Rattus norvegicus Neuronal growth regulator 1 (Negr1)

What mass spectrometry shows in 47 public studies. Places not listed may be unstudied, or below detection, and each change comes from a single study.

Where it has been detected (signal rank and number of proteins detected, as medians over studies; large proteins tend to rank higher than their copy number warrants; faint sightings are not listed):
- medial amygdala  rank 440 of 4500 (1 study)
- lateral septum  rank 590 of 3800 (1 study)
- medial prefrontal cortex  rank 670 of 4500 (1 study)
- nucleus accumbens  rank 790 of 5900 (2 studies, 590 to 990)
- cerebrospinal fluid  rank 260 of 480 (1 study)
- brain  rank 660 of 3200 (9 studies, middle half 500 to 1000)
- spinal dorsal horn  rank 500 of 1700 (1 study)
- neocortex  rank 710 of 3300 (1 study)
- hippocampus  rank 810 of 4200 (10 studies, middle half 540 to 940)
- cerebral cortex  rank 950 of 3900 (1 study)
- spinal cord  rank 1100 of 4900 (3 studies, 660 to 1400)
- cortical neurons  rank 960 of 3300 (2 studies, 720 to 1200)
- frontal cortex  rank 1400 of 5800 (2 studies, 770 to 2000)
- retina  rank 480 of 690 (1 study)
- visual cortex  rank 980 of 1900 (1 study)
- cerebellum molecular layer  rank 2600 of 5100 (1 study)
- trigeminal ganglion  rank 2600 of 4800 (1 study)
- neurointermediate lobe of pituitary  rank 3600 of 7400 (2 studies, 2800 to 4300)
- cultured neuronal cells  rank 4000 of 6300 (1 study)

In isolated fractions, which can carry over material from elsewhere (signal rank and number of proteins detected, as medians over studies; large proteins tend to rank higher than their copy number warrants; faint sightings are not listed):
- brain, synaptic vesicles  rank 170 of 2300 (2 studies, 150 to 180)
- hippocampus, synaptoneurosomes  rank 310 of 3800 (1 study)
- frontal cortex, synaptosomes  rank 440 of 6700 (1 study)
- cortical neurons, cell surface  rank 200 of 830 (1 study)
- cultured neurons, membranes  rank 350 of 2300 (1 study)
- striatum, membranes  rank 540 of 2400 (1 study)
- hippocampus, synaptosomes  rank 570 of 2100 (1 study)

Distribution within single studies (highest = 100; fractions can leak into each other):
- brain 100

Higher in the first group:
- hippocampus of 8.5-month-old male rats; NHE6 knockout vs wild type: 1.5× (n=7)
- secreted proteins in the culture medium of rat PC12 cells; VAMP7 knockout vs wild type: 3.2× (n=3)

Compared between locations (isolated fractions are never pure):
- Rattus norvegicus brain; synaptic vesicle fraction vs synaptosome fraction: 2.8× higher (n=3)
- Rattus norvegicus; brain vs liver: quantified only in brain (n=3)
- Rattus norvegicus; liver vs brain: quantified only in brain (n=8, technical repeats)